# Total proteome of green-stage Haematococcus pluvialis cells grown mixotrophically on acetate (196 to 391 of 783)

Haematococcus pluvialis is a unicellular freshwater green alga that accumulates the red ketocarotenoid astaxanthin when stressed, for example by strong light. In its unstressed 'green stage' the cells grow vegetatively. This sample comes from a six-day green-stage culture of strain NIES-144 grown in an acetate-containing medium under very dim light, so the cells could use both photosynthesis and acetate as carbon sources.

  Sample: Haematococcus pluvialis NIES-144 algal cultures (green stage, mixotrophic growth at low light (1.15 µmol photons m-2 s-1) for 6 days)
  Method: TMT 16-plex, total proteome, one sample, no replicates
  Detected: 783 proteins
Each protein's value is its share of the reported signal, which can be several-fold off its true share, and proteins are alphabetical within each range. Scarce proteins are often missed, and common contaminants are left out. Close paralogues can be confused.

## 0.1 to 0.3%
symbol	protein name
A0A6B9QI74	Geranylgeranyl pyrophosphate synthase GGPPS1-1
chlN	Light-independent protochlorophyllide reductase subunit N
HaLaN_00440	Uncharacterized protein
HaLaN_00943	ATP-dependent Clp protease ATP-binding subunit clpA CD4B, chloroplastic
HaLaN_01175	Phosphoenolpyruvate carboxykinase (ATP)
HaLaN_01984	S1 motif domain-containing protein
HaLaN_02210	Transaldolase
HaLaN_02582	GST N-terminal domain-containing protein
HaLaN_05489	60S ribosomal protein L32
HaLaN_05642	D-3-phosphoglycerate dehydrogenase
HaLaN_06154	Cytochrome c oxidase subunit II
HaLaN_06572	Acetylornithine transaminase
HaLaN_06850	Threonyl-tRNA synthetase
HaLaN_07192	Diaminopimelate epimerase
HaLaN_07842	Chloroplast oxygen-evolving complex/thylakoid lumenal 25.6kDa protein
HaLaN_08125	Adenosine kinase
HaLaN_08192	Dihydrolipoyllysine-residue succinyltransferase
HaLaN_08392	NADPH dependent alkenal/alkenone reductase
HaLaN_08474	D-3-phosphoglycerate dehydrogenase
HaLaN_08649	Phospho-2-dehydro-3-deoxyheptonate aldolase
HaLaN_09253	Uncharacterized protein
HaLaN_10459	CAAD domain-containing protein
HaLaN_10679	Uncharacterized protein
HaLaN_10781	Nucleosome assembly protein
HaLaN_11542	HMG (High mobility group) box
HaLaN_11726	Phosphoribulokinase
HaLaN_11988	Phosphogluconate dehydrogenase (NADP(+)-dependent, decarboxylating)
HaLaN_12433	Nucleoside diphosphate kinase
HaLaN_13290	Rubredoxin-like domain-containing protein
HaLaN_13403	Phosphoenolpyruvate carboxykinase (ATP)
HaLaN_14224	Ribose-5-phosphate isomerase
HaLaN_14235	Aldedh domain-containing protein
HaLaN_15077	TPM_phosphatase domain-containing protein
HaLaN_15221	Photosystem II polypeptide, chloroplastic
HaLaN_15888	Large ribosomal subunit protein uL4c
HaLaN_16434	Uncharacterized protein
HaLaN_16564	Ribosomal_L18e/L15P domain-containing protein
HaLaN_16663	PFK domain-containing protein
HaLaN_16930	Photosystem I reaction center subunit VI, chloroplastic
HaLaN_17301	HABP4_PAI-RBP1 domain-containing protein
HaLaN_18191	Molecular chaperone DnaK
HaLaN_18587	Ornithine carbamoyltransferase
HaLaN_18720	Uncharacterized protein
HaLaN_19186	Aspartate aminotransferase
HaLaN_19297	Glycine cleavage system P protein
HaLaN_19363	Proliferating cell nuclear antigen
HaLaN_19872	Mitochondrial phosphate carrier 1
HaLaN_21243	60S acidic ribosomal protein P0
HaLaN_21449	Diadenosine tetraphosphate synthetase
HaLaN_21710	Carbamoyl phosphate synthase, small subunit
HaLaN_22020	formate C-acetyltransferase
HaLaN_22077	RRM domain-containing protein
HaLaN_22828	Ribosomal protein L15
HaLaN_23803	Stearoyl-ACP-desaturase
HaLaN_24090	PsbP domain-containing protein
HaLaN_24091	PsbP domain-containing protein
HaLaN_24188	Putative LOV domain-containing protein
HaLaN_24224	Regulatory particle triple-A ATPase subunit 1
HaLaN_24541	Fructose-bisphosphatase
HaLaN_24624	Peptidylprolyl isomerase
HaLaN_26319	Chalcone-flavonone isomerase family protein
HaLaN_27598	Starch synthase, chloroplastic/amyloplastic
HaLaN_27653	V-type proton ATPase subunit a
HaLaN_28189	RNA helicase
HaLaN_28284	Uncharacterized protein
HaLaN_28635	Uncharacterized protein
HaLaN_29266	Low-CO2 inducible
HaLaN_29844	ATPase_AAA_core domain-containing protein
HaLaN_30060	Chlorophyll a-b binding protein, chloroplastic
HaLaN_31459	Uncharacterized protein
HaLaN_33081	Phosphoserine aminotransferase
petB	Cytochrome b6
rpl2	50S ribosomal protein L2, chloroplastic
rpl23	50S ribosomal protein L23, chloroplastic
ycf1b	Hypothetical chloroplast RF1

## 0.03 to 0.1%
gene	protein
A0A2H4N781	Coatomer subunit alpha
A0A2I4KDZ6	Prolycopene isomerase
GLB1	PII signaling protein
HaLaN_00015	Ribosomal_L18_c domain-containing protein
HaLaN_00093	GDP-D-mannose pyrophosphorylase
HaLaN_00115	Plastocyanin
HaLaN_00164	CBS domain-containing protein
HaLaN_00262	GST C-terminal domain-containing protein
HaLaN_00571	Dynamin-type G domain-containing protein
HaLaN_00574	ADP,ATP carrier protein
HaLaN_00889	Methyltransf_11 domain-containing protein
HaLaN_00955	Uncharacterized protein
HaLaN_01048	GTP-binding protein YPTC1
HaLaN_01229	Biotin carboxyl carrier protein of acetyl-CoA carboxylase
HaLaN_01372	Pyruvate dehydrogenase E1 component subunit beta
HaLaN_01477	V-type proton ATPase subunit H
HaLaN_02885	Eukaryotic translation initiation factor 5A
HaLaN_03247	GTP-binding protein SAR2
HaLaN_03738	Aamy domain-containing protein
HaLaN_03917	50S ribosomal protein L19, chloroplastic
HaLaN_04176	Magnesium chelatase
HaLaN_04177	DUF3479 domain-containing protein
HaLaN_04392	Transmembrane 9 superfamily member
HaLaN_05385	30S ribosomal protein 3, chloroplastic
HaLaN_05981	Coatomer subunit gamma
HaLaN_06727	Glutaredoxin domain-containing protein
HaLaN_06904	RanBD1 domain-containing protein
HaLaN_07199	Uncharacterized protein
HaLaN_07798	Uncharacterized protein
HaLaN_08275	Glutamine synthetase
HaLaN_08523	NmrA domain-containing protein
HaLaN_09468	FAD-binding oxidoreductase
HaLaN_09645	Magnesium chelatase subunit D
HaLaN_09754	RRM domain-containing protein
HaLaN_09783	S1 motif domain-containing protein
HaLaN_10041	Rhodanese domain-containing protein
HaLaN_10172	Magnesium chelatase
HaLaN_10276	Guanosine nucleotide diphosphate dissociation inhibitor
HaLaN_10514	Uroporphyrinogen decarboxylase
HaLaN_10839	Uncharacterized protein
HaLaN_10910	Prolyl-tRNA synthetase
HaLaN_10920	Chlorophyll a-b binding protein, chloroplastic
HaLaN_10937	50S ribosomal protein L12, chloroplastic
HaLaN_11026	Prohibitin
HaLaN_11960	Cytochrome b-c1 complex subunit rieske, mitochondrial
HaLaN_12233	DJ-1_PfpI domain-containing protein
HaLaN_12479	Starch synthase, chloroplastic/amyloplastic
HaLaN_12585	Uncharacterized protein
HaLaN_12705	Elongation factor Tu
HaLaN_13211	Malate dehydrogenase, chloroplastic
HaLaN_13510	Malate dehydrogenase
HaLaN_13634	Acetolactate synthase
HaLaN_13656	Heat shock protein STI
HaLaN_13754	Uncharacterized protein
HaLaN_13766	60S ribosomal protein L13
HaLaN_13857	Thioredoxin domain-containing protein
HaLaN_14236	NADH:ubiquinone oxidoreductase 76 kDa subunit
HaLaN_14295	Component of cytosolic 80S ribosome and 60S large subunit
HaLaN_14460	Alba domain-containing protein
HaLaN_14512	Peptidyl-prolyl cis-trans isomerase
HaLaN_14894	Glycine hydroxymethyltransferase
HaLaN_15443	SUI1 domain-containing protein
HaLaN_15900	S5 DRBM domain-containing protein
HaLaN_16372	Branched-chain-amino-acid aminotransferase
HaLaN_16706	Golgi apparatus protein 1
HaLaN_17307	Quinolinate phosphoribosyltransferase [decarboxylating]
HaLaN_17559	Glycerol-3-phosphate acyltransferase, chloroplastic
HaLaN_17954	Succinate--CoA ligase
HaLaN_17993	Transketolase_1 domain-containing protein
HaLaN_18248	FAD-binding PCMH-type domain-containing protein
HaLaN_18308	AMP-binding domain-containing protein
HaLaN_18418	Phosphogluconate dehydrogenase (NADP(+)-dependent, decarboxylating)
HaLaN_18510	60S ribosomal protein L13a
HaLaN_18631	ADP-glucose pyrophosphorylase
HaLaN_20039	Mitochondrial transcription termination factor
HaLaN_20152	Histone H1/5
HaLaN_20194	Uncharacterized protein
HaLaN_21192	60S ribosomal protein L21-1
HaLaN_21424	Rhodanese-like protein
HaLaN_21450	HGTP_anticodon domain-containing protein
HaLaN_21532	Chlorophyll a-b binding protein, chloroplastic
HaLaN_21730	Thioredoxin domain-containing protein
HaLaN_21799	Proteasome subunit alpha type
HaLaN_21937	BPH_2 domain-containing protein
HaLaN_22319	HATPase_c domain-containing protein
HaLaN_22539	ATPase_AAA_core domain-containing protein
HaLaN_23482	TRASH domain-containing protein
HaLaN_24663	Dihydrolipoyl dehydrogenase
HaLaN_24785	50S ribosomal protein L27
HaLaN_24793	Putative cytosolic oligopeptidase A
HaLaN_25335	RRM domain-containing protein
HaLaN_25498	RuBisCO large subunit-binding protein subunit alpha, chloroplastic
HaLaN_25499	RuBisCO large subunit-binding protein subunit alpha
HaLaN_26163	WD_REPEATS_REGION domain-containing protein
HaLaN_26435	Oxidored_FMN domain-containing protein
HaLaN_26648	Septin-type G domain-containing protein
HaLaN_26669	Peptidyl-prolyl cis-trans isomerase
HaLaN_27033	TPT domain-containing protein
HaLaN_27036	KOW domain-containing protein
HaLaN_27172	Uncharacterized protein
HaLaN_27277	Cysteine synthase A
HaLaN_27417	Phosphopentokinase
HaLaN_28371	Oxygen-evolving enhancer protein 2, chloroplastic
HaLaN_28641	40S ribosomal protein S21
HaLaN_28712	GUN4 domain-containing protein
HaLaN_28798	60S ribosomal protein L22-2
HaLaN_28814	PsbP domain-containing protein
HaLaN_28847	Thioredoxin domain-containing protein
HaLaN_28948	Assimilatory sulfite reductase (ferredoxin)
HaLaN_29120	Tryptophan-rich sensory protein
HaLaN_29551	Uncharacterized protein
HaLaN_29681	Syntaxin 6
HaLaN_30128	Vacuolar proton pump subunit B
HaLaN_30459	ADP-ribosylation factor
HaLaN_30603	Ribosomal_S13_N domain-containing protein
HaLaN_31954	HMG box domain-containing protein
ispD	4-diphosphocytidyl-2 C-methyl-D-erythritol synthase
PDS	15-cis-phytoene desaturase, chloroplastic/chromoplastic
rps19	30S ribosomal protein S19, chloroplastic
rps4	30S ribosomal protein S4, chloroplastic
SG3EUKT977138.1	ATP-dependent Clp protease proteolytic subunit